**Acyl-[acyl-carrier-protein]--UDP-N-acetylglucosamine O-acyltransferase (BT_4205) in Bacteroides thetaiotaomicron [Q8A016]**

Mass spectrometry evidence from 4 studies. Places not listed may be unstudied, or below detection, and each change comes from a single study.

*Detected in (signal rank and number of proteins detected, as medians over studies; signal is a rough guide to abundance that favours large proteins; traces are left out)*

- cultured cells	#520 of 1900 (4 studies, 210 to 600)
- cultured cells (Bacteroides thetaiotaomicron with Agathobacter rectalis)	#600 of 2000 (1 study)

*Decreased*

- mucin vs glucose as sole carbon source — Bacteroides thetaiotaomicron VPI-5482 cultures in minimal medium — 1.5x (n=3)